# Mytilus galloprovincialis MGAL_10B061238 (60S ribosomal protein L18a) [A0A8B6F3Z0]

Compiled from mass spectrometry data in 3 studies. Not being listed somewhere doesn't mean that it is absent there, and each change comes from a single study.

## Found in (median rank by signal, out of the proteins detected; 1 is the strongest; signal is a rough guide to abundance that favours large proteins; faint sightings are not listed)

  hemocytes [rank 290 of 1100 (1 study)]
  gill [rank 550 of 3600 (1 study)]
  oocytes [rank 500 of 2700 (1 study)]